Title: Gallus gallus RNASET2, Uncharacterized protein

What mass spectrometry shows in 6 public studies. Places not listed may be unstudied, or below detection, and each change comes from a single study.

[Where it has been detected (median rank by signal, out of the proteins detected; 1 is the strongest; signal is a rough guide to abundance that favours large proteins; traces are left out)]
• DT40 cells	no. 1900 of 6100 (1 study)
• midbrain	no. 2600 of 5800 (1 study)
• liver	no. 2500 of 5300 (1 study)
• bursa of Fabricius (Gallus gallus with Reticuloendotheliosis virus)	no. 2700 of 5600 (1 study)

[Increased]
• chondrogenic micromass cultures from chicken embryonic limb bud chondroprogenitor cells; day 15 vs day 1 of chondrogenic culture: 3.2x (n=3)
• chondrogenic micromass cultures from chicken embryonic limb bud chondroprogenitor cells; day 6 vs day 1 of chondrogenic culture: 2.4x (n=3)

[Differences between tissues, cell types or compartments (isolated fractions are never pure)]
• Gallus gallus embryo cells; migrasomes (collagen) vs cell body: 2.1x higher (n=3)
• Gallus gallus embryo cells; migrasomes (trypsin) vs cell body: 2.2x higher (n=2)